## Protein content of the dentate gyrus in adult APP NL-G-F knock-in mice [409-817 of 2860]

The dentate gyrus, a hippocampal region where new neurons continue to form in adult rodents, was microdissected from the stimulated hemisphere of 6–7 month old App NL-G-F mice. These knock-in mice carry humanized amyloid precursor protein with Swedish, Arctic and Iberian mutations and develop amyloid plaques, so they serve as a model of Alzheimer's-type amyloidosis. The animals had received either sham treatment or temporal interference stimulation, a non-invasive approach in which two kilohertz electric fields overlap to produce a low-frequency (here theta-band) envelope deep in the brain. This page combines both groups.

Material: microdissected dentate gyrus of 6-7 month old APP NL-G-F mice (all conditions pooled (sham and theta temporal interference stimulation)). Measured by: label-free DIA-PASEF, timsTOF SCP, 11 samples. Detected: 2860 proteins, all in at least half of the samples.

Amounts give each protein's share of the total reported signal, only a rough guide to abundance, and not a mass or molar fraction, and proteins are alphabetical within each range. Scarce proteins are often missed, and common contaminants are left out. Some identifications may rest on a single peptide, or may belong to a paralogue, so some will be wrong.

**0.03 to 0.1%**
Abl interactor 1 (Abi1) [Q8CBW3]
Acyl-coenzyme A thioesterase 2, mitochondrial (Acot2) [Q9QYR9]
Cytosolic acyl coenzyme A thioester hydrolase (Acot7) [Q91V12]
Low molecular weight phosphotyrosine protein phosphatase (Acp1) [Q9D358]
Actin-related protein 3 (Actr3) [Q99JY9]
Aldo-keto reductase family 1 member A1 (Akr1a1) [Q9JII6]
AP-2 complex subunit alpha-2 (Ap2a2) [P17427]
AP-2 complex subunit beta (Ap2b1) [Q9DBG3]
ATP synthase peripheral stalk subunit b, mitochondrial (Atp5pb) [Q9CQQ7]
V-type proton ATPase subunit F (Atp6v1f) [Q9D1K2]
Protein bassoon (Bsn) [O88737]
Carbonyl reductase [NADPH] 1 (Cbr1) [P48758]
Cell cycle exit and neuronal differentiation protein 1 (Cend1) [Q9JKC6]
Clathrin light chain B (Cltb) [Q6IRU5]
2',3'-cyclic-nucleotide 3'-phosphodiesterase (Cnp) [P16330]
C-terminal-binding protein 1 (Ctbp1) [O88712]
Catenin beta-1 (Ctnnb1/Jup) [Q02248]
Cytoplasmic FMR1-interacting protein 2 (Cyfip2/Cyfip1) [Q5SQX6]
Acyl-CoA-binding protein (Dbi) [P31786]
Drebrin (Dbn1) [Q9QXS6]
Dihydropyrimidinase-related protein 3 (Dpysl3) [Q62188]
Destrin (Dstn) [Q9R0P5]
Eukaryotic translation initiation factor 4B (Eif4b) [Q8BGD9]
ELAV-like protein 1 (Elavl1) [P70372]
Rab GDP dissociation inhibitor beta (Gdi2) [Q61598]
Guanine nucleotide-binding protein G(I)/G(S)/G(T) subunit beta-3 (Gnb3) [Q61011]
Guanine nucleotide-binding protein G(I)/G(S)/G(O) subunit gamma-12 (Gng12) [Q9DAS9]
Glutathione S-transferase P 1 (Gstp1) [P19157]
Histone H1.5 (H1-5) [P43276]
Histidine ammonia-lyase (Hal) [P35492]
Adenosine 5'-monophosphoramidase HINT2 (Hint2) [Q9D0S9]
Heterogeneous nuclear ribonucleoprotein A/B (Hnrnpab/Hnrnpdl) [Q99020]
Heterogeneous nuclear ribonucleoproteins C1/C2 (Hnrnpc) [Q9Z204]
Heterogeneous nuclear ribonucleoprotein D0 (Hnrnpd) [Q60668]
GTPase HRas (Hras) [Q61411]
MICOS complex subunit Mic60 (Immt) [Q8CAQ8]
Inositol-trisphosphate 3-kinase A (Itpka) [Q8R071]
BTB/POZ domain-containing protein KCTD16 (Kctd16) [Q5DTY9]
Beta-soluble NSF attachment protein (Napb) [P28663]
NADH dehydrogenase [ubiquinone] 1 alpha subcomplex subunit 2 (Ndufa2) [Q9CQ75]
Nuclear transport factor 2 (Nutf2) [P61971]
Poly(rC)-binding protein 3 (Pcbp3/Pcbp2) [P57722]
PHD finger protein 24 (Phf24) [Q80TL4]
Calcineurin subunit B type 1 (Ppp3r1) [Q63810]
Prosaposin (Psap) [Q61207]
Proteasome subunit beta type-7 (Psmb7) [P70195]
Prostaglandin E synthase 3 (Ptges3) [Q9R0Q7]
Ras-related protein Rab-14 (Rab14) [Q91V41]
Ras-related protein Rab-8A (Rab8a/Rab10/Rab8b/…) [P55258]
Small ribosomal subunit protein RACK1 (Rack1) [P68040]
UV excision repair protein RAD23 homolog B (Rad23b) [P54728]
Large ribosomal subunit protein uL24 (Rpl26) [P61255]
Large ribosomal subunit protein eL38 (Rpl38) [Q9JJI8]
Small ribosomal subunit protein eS6 (Rps6) [P62754]
Neuronal-specific septin-3 (Septin3) [Q9Z1S5]
Electrogenic aspartate/glutamate antiporter SLC25A12, mitochondrial (Slc25a12) [Q8BH59]
Spermidine synthase (Srm) [Q64674]
Serine/arginine-rich splicing factor 5 (Srsf5/Srsf6/Srsf4) [O35326]
Synaptopodin (Synpo) [Q8CC35]
Synaptotagmin-1 (Syt1) [P46096]

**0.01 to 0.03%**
Alanine--tRNA ligase, cytoplasmic (Aars1) [Q8BGQ7]
4-aminobutyrate aminotransferase, mitochondrial (Abat) [P61922]
Abl interactor 2 (Abi2) [P62484]
ATP-citrate synthase (Acly) [Q91V92]
Alpha-actinin-1 (Actn1) [Q7TPR4]
Actin-related protein 2 (Actr2) [P61161]
Disintegrin and metalloproteinase domain-containing protein 22 (Adam22) [Q9R1V6]
Disintegrin and metalloproteinase domain-containing protein 23 (Adam23) [Q9R1V7]
Gamma-adducin (Add3) [Q9QYB5]
Adhesion G protein-coupled receptor B3 (Adgrb3) [Q80ZF8]
Adenylosuccinate synthetase isozyme 2 (Adss2) [P46664]
ATPase family gene 2 protein homolog A (Afg2a) [Q3UMC0]
Arf-GAP with GTPase, ANK repeat and PH domain-containing protein 2 (Agap2) [Q3UHD9]
Adenosylhomocysteinase (Ahcy) [P50247]
S-adenosylhomocysteine hydrolase-like protein 1 (Ahcyl1) [Q80SW1]
Adenylate kinase isoenzyme 1 (Ak1) [Q9R0Y5]
Aldo-keto reductase family 1 member B1 (Akr1b1) [P45376]
Aldehyde dehydrogenase 1A1 (Aldh1a1) [P24549]
Cytosolic 10-formyltetrahydrofolate dehydrogenase (Aldh1l1) [Q8R0Y6]
Aldehyde dehydrogenase, mitochondrial (Aldh2) [P47738]
AMP deaminase 2 (Ampd2) [Q9DBT5]
Acidic leucine-rich nuclear phosphoprotein 32 family member A (Anp32a/Anp32b) [O35381]
Annexin A1 (Anxa1) [P10107]
Annexin A7 (Anxa7) [Q07076]
AP-2 complex subunit sigma (Ap2s1) [P62743]
MICOS complex subunit Mic26 (Apoo) [Q9DCZ4]
ADP-ribosylation factor 3 (Arf3/Arf1) [P61205]
Rho GDP-dissociation inhibitor 1 (Arhgdia) [Q99PT1]
Rho guanine nucleotide exchange factor 2 (Arhgef2) [Q60875]
Actin-related protein 2/3 complex subunit 2 (Arpc2) [Q9CVB6]
Actin-related protein 2/3 complex subunit 5 (Arpc5) [Q9CPW4]
Copper transport protein ATOX1 (Atox1) [O08997]
Sarcoplasmic/endoplasmic reticulum calcium ATPase 2 (Atp2a2) [O55143]
Plasma membrane calcium-transporting ATPase 2 (Atp2b2) [Q9R0K7]
ATP synthase F(1) complex subunit epsilon, mitochondrial (Atp5f1e) [P56382]
ATP synthase F(0) complex subunit e, mitochondrial (Atp5me) [Q06185]
ATP synthase F(0) complex subunit f, mitochondrial (Atp5mf) [P56135]
V-type proton ATPase subunit C 1 (Atp6v1c1) [Q9Z1G3]
V-type proton ATPase subunit D (Atp6v1d) [P57746]
V-type proton ATPase subunit G 2 (Atp6v1g2) [Q9WTT4]
Methylglutaconyl-CoA hydratase, mitochondrial (Auh) [Q9JLZ3]
BCL-6 corepressor (Bcor) [Q8CGN4]
UPF0696 protein C11orf68 homolog (Bles03) [Q8VD62]
Complement C1q subcomponent subunit B (C1qb) [P14106]
Complement C1q subcomponent subunit C (C1qc) [Q02105]
Voltage-dependent calcium channel subunit alpha-2/delta-1 (Cacna2d1) [O08532]
Cell adhesion molecule 3 (Cadm3) [Q99N28]
Calcium-dependent secretion activator 1 (Cadps) [Q80TJ1]
Cullin-associated NEDD8-dissociated protein 1 (Cand1) [Q6ZQ38]
Calnexin (Canx) [P35564]
F-actin-capping protein subunit alpha-2 (Capza2) [P47754]
F-actin-capping protein subunit beta (Capzb) [P47757]
Catalase (Cat) [P24270]
T-complex protein 1 subunit gamma (Cct3) [P80318]
T-complex protein 1 subunit zeta (Cct6a) [P80317]
Cell division control protein 42 homolog (Cdc42) [P60766]
Cadherin-2 (Cdh2) [P15116]
CUGBP Elav-like family member 2 (Celf2) [Q9Z0H4]
MICOS complex subunit Mic25 (Chchd6) [Q91VN4]
CDGSH iron-sulfur domain-containing protein 1 (Cisd1) [Q91WS0]
UMP-CMP kinase (Cmpk1) [Q9DBP5]
Cytosolic non-specific dipeptidase (Cndp2) [Q9D1A2]
Contactin-associated protein 1 (Cntnap1) [O54991]
Collagen alpha-1(IV) chain (Col4a1) [P02463]
Coatomer subunit gamma-2 (Copg2) [Q9QXK3]
Coronin-1B (Coro1b) [Q9WUM3]
Coronin-1C (Coro1c) [Q9WUM4]
Coactosin-like protein (Cotl1) [Q9CQI6]
Cytochrome c oxidase subunit 7A2, mitochondrial (Cox7a2) [P48771]
Carboxypeptidase A4 (Cpa4) [Q6P8K8]
CREB3 regulatory factor (Crebrf) [Q8CDG5]
Adapter molecule crk (Crk) [Q64010]
Cathepsin D (Ctsd) [P18242]
Cortactin-binding protein 2 (Cttnbp2) [B9EJA2]
Cytochrome b5 type B (Cyb5b) [Q9CQX2]
Cytoplasmic FMR1-interacting protein 1 (Cyfip1) [Q7TMB8]
CYFIP-related Rac1 interactor A (Cyria/Cyrib) [Q8BHZ0]
Serine/threonine-protein kinase DCLK1 (Dclk1) [Q9JLM8]
N(G),N(G)-dimethylarginine dimethylaminohydrolase 1 (Ddah1) [Q9CWS0]
D-dopachrome decarboxylase (Ddt) [O35215]
Probable ATP-dependent RNA helicase DDX17 (Ddx17/Ddx5) [Q501J6]
Probable ATP-dependent RNA helicase DDX5 (Ddx5) [Q61656]
Disks large homolog 3 (Dlg3) [P70175]
DmX-like protein 2 (Dmxl2) [Q8BPN8]
DnaJ homolog subfamily C member 11 (Dnajc11) [Q5U458]
A-type potassium channel modulatory protein DPP6 (Dpp6) [Q9Z218]
Dynein light chain 1, cytoplasmic (Dynll1/Dynll2) [P63168]
Dynein light chain roadblock-type 1 (Dynlrb1) [P62627]
Elongation factor 1-gamma (Eef1g) [Q9D8N0]
EF-hand domain-containing protein D2 (Efhd2) [Q9D8Y0]
Eukaryotic translation initiation factor 4H (Eif4h) [Q9WUK2]
Protein phosphatase 1 regulatory subunit 29 (Elfn2) [Q68FM6]
Elongin-B (Elob) [P62869]
Band 4.1-like protein 2 (Epb41l2) [O70318]
Electron transfer flavoprotein subunit beta (Etfb) [Q9DCW4]
Fatty acid-binding protein 5 (Fabp5) [Q05816]
Oxaloacetate tautomerase Fahd2a, mitochondrial (Fahd2a) [Q3TC72]
Protein FAM193B (Fam193b) [Q3U2K0]
Fatty acid synthase (Fasn) [P19096]
F-box only protein 2 (Fbxo2) [Q80UW2]
Peptidyl-prolyl cis-trans isomerase FKBP2 (Fkbp2) [P45878]
Peptidyl-prolyl cis-trans isomerase FKBP3 (Fkbp3) [Q62446]
Filamin-B (Flnb) [Q80X90]
Flotillin-1 (Flot1) [O08917]
Fascin (Fscn1) [Q61553]
Ferritin heavy chain (Fth1) [P09528]
FXYD domain-containing ion transport regulator 7 (Fxyd7) [P59648]
Ras GTPase-activating protein-binding protein 2 (G3bp2) [P97379]
ARF GTPase-activating protein GIT1 (Git1) [Q68FF6]
Glutaminase kidney isoform, mitochondrial (Gls) [D3Z7P3]
Guanine nucleotide-binding protein subunit alpha-11 (Gna11) [P21278]
Guanine nucleotide-binding protein G(q) subunit alpha (Gnaq) [P21279]
Guanine nucleotide-binding protein G(z) subunit alpha (Gnaz) [O70443]
Guanine nucleotide-binding protein G(I)/G(S)/G(O) subunit gamma-2 (Gng2) [P63213]
Guanine nucleotide-binding protein G(I)/G(S)/G(O) subunit gamma-3 (Gng3) [P63216]
Metabotropic glycine receptor (Gpr158) [Q8C419]
Glutamate receptor 1 (Gria1/Gria2) [P23818]
Gasdermin-A (Gsdma) [Q9EST1]
Glutathione synthetase (Gss) [P51855]
Histone H2A.Z (H2az1/H2az2) [P0C0S6]
Histone H2B type 3-B (H2bc26/H2bu2) [Q8CGP0]
Hepatic and glial cell adhesion molecule (Hepacam) [Q640R3]
Heterogeneous nuclear ribonucleoprotein H2 (Hnrnph2) [P70333]
Heterogeneous nuclear ribonucleoprotein U-like protein 2 (Hnrnpul2) [Q00PI9]
Homer protein homolog 3 (Homer3) [Q99JP6]
Endoplasmin (Hsp90b1) [P08113]
Heat shock 70 kDa protein 12A (Hspa12a) [Q8K0U4]
Heat shock 70 kDa protein 4 (Hspa4) [Q61316]
Heat shock protein beta-1 (Hspb1) [P14602]
Isocitrate dehydrogenase [NAD] subunit gamma 1, mitochondrial (Idh3g) [P70404]
Immediate early response gene 5 protein (Ier5) [O89113]
IQ motif and SEC7 domain-containing protein 2 (Iqsec2) [Q5DU25]
IQ motif and SEC7 domain-containing protein 3 (Iqsec3/Iqsec2/Iqsec1) [Q3TES0]
Kelch repeat and BTB domain-containing protein 11 (Kbtbd11) [Q8BNW9]
Kinesin-like protein KIF2A (Kif2a) [P28740]
Kinesin-like protein KIF3B (Kif3b) [Q61771]
KIF-binding protein (Kifbp) [Q6ZPU9]
Importin subunit beta-1 (Kpnb1) [P70168]
Laminin subunit beta-2 (Lamb2) [Q61292]
Glutathione S-transferase LANCL1 (Lancl1) [O89112]
LIM and SH3 domain protein 1 (Lasp1) [Q61792]
Plastin-2 (Lcp1/Pls3) [Q61233]
Leucine-rich glioma-inactivated protein 1 (Lgi1) [Q9JIA1]
Protein lin-7 homolog C (Lin7c/Lin7a) [O88952]
Leucine-rich repeat and immunoglobulin-like domain-containing nogo receptor-interacting protein 1 (Lingo1) [Q9D1T0]
Prelamin-A/C (Lmna) [P48678]
Lamin-B1 (Lmnb1) [P14733]
Lamin-B2 (Lmnb2) [P21619]
Prolow-density lipoprotein receptor-related protein 1 (Lrp1) [Q91ZX7]
Leucine-rich single-pass membrane protein 1 (Lsmem1) [Q3UQS2]
Core histone macro-H2A.1 (Macroh2a1) [Q9QZQ8]
Protein MAL2 (Mal2) [Q8BI08]
Dual specificity mitogen-activated protein kinase kinase 1 (Map2k1/Map2k2) [P31938]
MAP7 domain-containing protein 1 (Map7d1) [A2AJI0]
Mitogen-activated protein kinase 15 (Mapk15) [Q80Y86]
Mitogen-activated protein kinase 3 (Mapk3) [Q63844]
MARCKS-related protein (Marcksl1) [P28667]
Methyl-CpG-binding protein 2 (Mecp2) [Q9Z2D6]
Myeloid leukemia factor 2 (Mlf2) [Q99KX1]
MAGUK p55 subfamily member 2 (Mpp2) [Q9WV34]
Mitochondrial carrier homolog 1 (Mtch1) [Q791T5]
Mitochondrial carrier homolog 2 (Mtch2) [Q791V5]
MYG1 exonuclease (Myg1) [Q9JK81]
Myosin-10 (Myh10) [Q61879]
Myosin regulatory light chain 12B (Myl12b) [Q3THE2]
Unconventional myosin-Va (Myo5a) [Q99104]
Alpha-soluble NSF attachment protein (Napa) [Q9DB05]
Neurobeachin-like protein 2 (Nbeal2) [Q6ZQA0]
Nck-associated protein 1 (Nckap1) [P28660]
NADH dehydrogenase [ubiquinone] 1 alpha subcomplex subunit 12 (Ndufa12) [Q7TMF3]
Cytochrome c oxidase subunit NDUFA4 (Ndufa4) [Q62425]
NADH dehydrogenase [ubiquinone] 1 alpha subcomplex subunit 7 (Ndufa7) [Q9Z1P6]
NADH dehydrogenase [ubiquinone] 1 beta subcomplex subunit 1 (Ndufb1) [P0DN34]
NADH dehydrogenase [ubiquinone] 1 beta subcomplex subunit 11, mitochondrial (Ndufb11) [O09111]
NADH dehydrogenase [ubiquinone] 1 beta subcomplex subunit 2, mitochondrial (Ndufb2) [Q9CPU2]
NADH dehydrogenase [ubiquinone] 1 beta subcomplex subunit 7 (Ndufb7) [Q9CR61]
NADH dehydrogenase [ubiquinone] 1 beta subcomplex subunit 8, mitochondrial (Ndufb8) [Q9D6J5]
NADH dehydrogenase [ubiquinone] 1 beta subcomplex subunit 9 (Ndufb9) [Q9CQJ8]
NADH dehydrogenase [ubiquinone] iron-sulfur protein 3, mitochondrial (Ndufs3) [Q9DCT2]
NADH dehydrogenase [ubiquinone] iron-sulfur protein 4, mitochondrial (Ndufs4) [Q9CXZ1]
NADH dehydrogenase [ubiquinone] flavoprotein 2, mitochondrial (Ndufv2) [Q9D6J6]
E3 ubiquitin-protein ligase NEDD4-like (Nedd4l) [Q8CFI0]
Neuronal growth regulator 1 (Negr1) [Q80Z24]
Nucleoside diphosphate kinase B (Nme2) [Q01768]
Glycylpeptide N-tetradecanoyltransferase 1 (Nmt1) [O70310]
Nucleophosmin (Npm1) [Q61937]
Neuronal pentraxin-1 (Nptx1) [Q62443]
Neuronal pentraxin receptor (Nptxr) [Q99J85]
GTPase NRas (Nras/Kras) [P08556]
Neurogranin (Nrgn) [P60761]
NSFL1 cofactor p47 (Nsfl1c) [Q9CZ44]
5'-nucleotidase domain-containing protein 3 (Nt5dc3) [Q3UHB1]
Numb-like protein (Numbl) [O08919]
Succinyl-CoA:3-ketoacid coenzyme A transferase 1, mitochondrial (Oxct1) [Q9D0K2]
Oxidation resistance protein 1 (Oxr1) [Q4KMM3]
Protein disulfide-isomerase (P4hb) [P09103]
Polyadenylate-binding protein 1 (Pabpc1) [P29341]
Serine/threonine-protein kinase PAK 1 (Pak1/Pak3/Pak2) [O88643]
Poly(rC)-binding protein 1 (Pcbp1) [P60335]
Propionyl-CoA carboxylase beta chain, mitochondrial (Pccb) [Q99MN9]
Protein piccolo (Pclo) [Q9QYX7]
Protein-L-isoaspartate(D-aspartate) O-methyltransferase (Pcmt1) [P23506]
Pyruvate dehydrogenase protein X component, mitochondrial (Pdhx) [Q8BKZ9]
PEX5-related protein (Pex5l) [Q8C437]
Prefoldin subunit 2 (Pfdn2) [O70591]
ATP-dependent 6-phosphofructokinase, muscle type (Pfkm) [P47857]
ATP-dependent 6-phosphofructokinase, platelet type (Pfkp) [Q9WUA3]
6-phosphogluconolactonase (Pgls) [Q9CQ60]
Prohibitin 1 (Phb1) [P67778]
Prohibitin-2 (Phb2) [O35129]
Plakophilin-1 (Pkp1) [P97350]
Plakophilin-4 (Pkp4) [Q68FH0]
5'-3' exonuclease PLD3 (Pld3) [O35405]
Pyridoxal phosphate homeostasis protein (Plpbp) [Q9Z2Y8]
Plexin-A4 (Plxna4) [Q80UG2]
Protein POF1B (Pof1b) [Q8K4L4]
Inorganic pyrophosphatase (Ppa1) [Q9D819]
Peptidyl-prolyl cis-trans isomerase D (Ppid) [Q9CR16]
Protein phosphatase 1A (Ppm1a) [P49443]
Protein phosphatase 1E (Ppm1e) [Q80TL0]
Protein phosphatase 1 regulatory subunit 7 (Ppp1r7) [Q3UM45]
Neurabin-2 (Ppp1r9b) [Q6R891]
PRA1 family protein 2 (Praf2) [Q9JIG8]
Protein kinase C beta type (Prkcb) [P68404]
Glucosidase 2 subunit beta (Prkcsh) [O08795]
Phosphoserine aminotransferase (Psat1) [Q99K85]
PC4 and SFRS1-interacting protein (Psip1) [Q99JF8]
Proteasome subunit alpha type-3 (Psma3) [O70435]
Proteasome subunit alpha type-5 (Psma5) [Q9Z2U1]
Proteasome subunit alpha type-6 (Psma6) [Q9QUM9]
Proteasome subunit alpha type-7 (Psma7) [Q9Z2U0]
Proteasome subunit beta type-1 (Psmb1) [O09061]
Proteasome subunit beta type-2 (Psmb2) [Q9R1P3]
Proteasome subunit beta type-4 (Psmb4) [P99026]
26S proteasome regulatory subunit 6A (Psmc3) [O88685]
Tyrosine-protein phosphatase non-receptor type 11 (Ptpn11) [P35235]
Receptor-type tyrosine-protein phosphatase F (Ptprf/Ptprd) [A2A8L5]
Dihydropteridine reductase (Qdpr) [Q8BVI4]
Ras-related protein Rab-10 (Rab10) [P61027]
Ras-related protein Rab-15 (Rab15) [Q8K386]
Ras-related protein Rab-1A (Rab1a) [P62821]
Ras-related protein Rab-1B (Rab1b) [Q9D1G1]
Ras-related protein Rab-3C (Rab3c) [P62823]
Ras-related protein Rab-6A (Rab6a/Rab6b) [P35279]
Ras-related protein Rab-7a (Rab7a) [P51150]
Rab-like protein 3 (Rabl3) [Q9D4V7]
Ras-related C3 botulinum toxin substrate 1 (Rac1) [P63001]
Ras-related protein Ral-A (Rala) [P63321]
Rap1 GTPase-activating protein 1 (Rap1gap) [A2ALS5]
Rap1 GTPase-GDP dissociation stimulator 1 (Rap1gds1) [E9Q912]
RNA-binding protein 3 (Rbm3) [O89086]
RNA binding motif protein, X-linked-like-1 (Rbmxl1/Rbmx) [Q91VM5]
Rho-related GTP-binding protein RhoB (Rhob) [P62746]
Protein fantom (Rpgrip1l) [Q8CG73]
Large ribosomal subunit protein uL16 (Rpl10) [Q6ZWV3]
Large ribosomal subunit protein uL1 (Rpl10a) [P53026]
Large ribosomal subunit protein uL5 (Rpl11) [Q9CXW4]
Large ribosomal subunit protein uL13 (Rpl13a) [P19253]
Large ribosomal subunit protein eL14 (Rpl14) [Q9CR57]
Large ribosomal subunit protein eL21 (Rpl21) [O09167]
Large ribosomal subunit protein eL24 (Rpl24) [Q8BP67]
Large ribosomal subunit protein eL27 (Rpl27) [P61358]
Large ribosomal subunit protein uL3 (Rpl3) [P27659]
Large ribosomal subunit protein eL34 (Rpl34) [Q9D1R9]
Large ribosomal subunit protein eL36 (Rpl36) [P47964]
Large ribosomal subunit protein uL30 (Rpl7) [P14148]
Large ribosomal subunit protein uL6 (Rpl9) [P51410]
Large ribosomal subunit protein P2 (Rplp2) [P99027]
Small ribosomal subunit protein eS10 (Rps10) [P63325]
Small ribosomal subunit protein uS15 (Rps13) [P62301]
Small ribosomal subunit protein uS8 (Rps15a) [P62245]
Small ribosomal subunit protein uS9 (Rps16) [P14131]
Small ribosomal subunit protein uS13 (Rps18) [P62270]
Small ribosomal subunit protein eS19 (Rps19) [Q9CZX8]
Small ribosomal subunit protein eS21 (Rps21) [Q9CQR2]
Small ribosomal subunit protein uS14 (Rps29) [P62274]
Small ribosomal subunit protein uS3 (Rps3) [P62908]
Small ribosomal subunit protein uS4 (Rps9) [Q6ZWN5]
Small ribosomal subunit protein uS2 (Rpsa) [P14206]
RNA-splicing ligase RtcB homolog (Rtcb) [Q99LF4]
Reticulon-1 (Rtn1) [Q8K0T0]
Serine--tRNA ligase, cytoplasmic (Sars1) [P26638]
Myotubularin-related protein 5 (Sbf1) [Q6ZPE2]
Sodium channel protein type 2 subunit alpha (Scn2a) [B1AWN6]
Secernin-1 (Scrn1) [Q9CZC8]
Succinate dehydrogenase [ubiquinone] flavoprotein subunit, mitochondrial (Sdha) [Q8K2B3]
Septin-5 (Septin5) [Q9Z2Q6]
Septin-7 (Septin7) [O55131]
Protein SET (Set) [Q9EQU5]
Splicing factor 1 (Sf1) [Q64213]
SH3-containing GRB2-like protein 3-interacting protein 1 (Sgip1) [Q8VD37]
Small glutamine-rich tetratricopeptide repeat-containing protein alpha (Sgta) [Q8BJU0]
Endophilin-B2 (Sh3glb2) [Q8R3V5]
Protein shisa-6 (Shisa6) [Q3UH99]
NAD-dependent protein deacetylase sirtuin-2 (Sirt2) [Q8VDQ8]
Solute carrier family 12 member 2 (Slc12a2) [P55012]
Mitochondrial glutamate carrier 1 (Slc25a22) [Q9D6M3]
ADP/ATP translocase 1 (Slc25a4/Slc25a5) [P48962]
Solute carrier family 2, facilitated glucose transporter member 1 (Slc2a1) [P17809]
Solute carrier family 2, facilitated glucose transporter member 3 (Slc2a3) [P32037]
Sodium- and chloride-dependent GABA transporter 3 (Slc6a11) [P31650]
Sodium/calcium exchanger 1 (Slc8a1) [P70414]
STE20-like serine/threonine-protein kinase (Slk) [O54988]
Stromal membrane-associated protein 1 (Smap1) [Q91VZ6]
Survival motor neuron protein (Smn1) [P97801]
Staphylococcal nuclease domain-containing protein 1 (Snd1) [Q78PY7]
Sepiapterin reductase (Spr) [Q64105]
SRC kinase signaling inhibitor 1 (Srcin1) [Q9QWI6]
Sorcin (Sri) [Q6P069]
Serine/arginine-rich splicing factor 1 (Srsf1) [Q6PDM2]
Serine/arginine-rich splicing factor 2 (Srsf2) [Q62093]
Serine/arginine-rich splicing factor 7 (Srsf7) [Q8BL97]
Stress-induced-phosphoprotein 1 (Stip1) [Q60864]
Stathmin-2 (Stmn2) [P55821]
Striatin-4 (Strn4) [P58404]
Syntaxin-binding protein 6 (Stxbp6) [Q8R3T5]
Succinate--CoA ligase [ADP-forming] subunit beta, mitochondrial (Sucla2) [Q9Z2I9]
Synaptic vesicle glycoprotein 2A (Sv2a) [Q9JIS5]
Synaptic vesicle glycoprotein 2B (Sv2b) [Q8BG39]
Ras/Rap GTPase-activating protein SynGAP (Syngap1) [F6SEU4]
Synaptogyrin-1 (Syngr1) [O55100]
Synaptophysin (Syp) [Q62277]
Tubulin-specific chaperone A (Tbca) [P48428]
Transcription elongation factor A protein-like 5 (Tceal5) [Q8CCT4]
T-complex protein 1 subunit alpha (Tcp1) [P11983]
Mitochondrial import inner membrane translocase subunit Tim9 (Timm9) [Q9WV98]
Tropomodulin-2 (Tmod2) [Q9JKK7]
Tropomyosin alpha-1 chain (Tpm1) [P58771]
Tripeptidyl-peptidase 2 (Tpp2) [Q64514]
Trafficking protein particle complex subunit 3 (Trappc3) [O55013]
Transcription intermediary factor 1-beta (Trim28) [Q62318]
Elongation factor Tu, mitochondrial (Tufm) [Q8BFR5]
NEDD8-conjugating enzyme Ubc12 (Ube2m) [P61082]
Ubiquitin-conjugating enzyme E2 variant 1 (Ube2v1/Ube2v2) [Q9CZY3]
Ubiquilin-1 (Ubqln1) [Q8R317]
Ubiquilin-2 (Ubqln2) [Q9QZM0]
Ubiquitin carboxyl-terminal hydrolase isozyme L3 (Uchl3) [Q9JKB1]
BRCA1-A complex subunit RAP80 (Uimc1) [Q5U5Q9]
Cytochrome b-c1 complex subunit 7 (Uqcrb) [Q9D855]
Cytochrome b-c1 complex subunit 2, mitochondrial (Uqcrc2) [Q9DB77]
Cytochrome b-c1 complex subunit 8 (Uqcrq) [Q9CQ69]
Ubiquitin carboxyl-terminal hydrolase 5 (Usp5) [P56399]
Synaptic vesicle membrane protein VAT-1 homolog (Vat1) [Q62465]
Vinculin (Vcl) [Q64727]
Neurosecretory protein VGF (Vgf) [Q0VGU4]
Vacuolar protein sorting-associated protein 35 (Vps35) [Q9EQH3]
Actin-binding protein WASF1 (Wasf1) [Q8R5H6]
WAS/WASL-interacting protein family member 3 (Wipf3) [P0C7L0]
14-3-3 protein theta (Ywhaq) [P68254]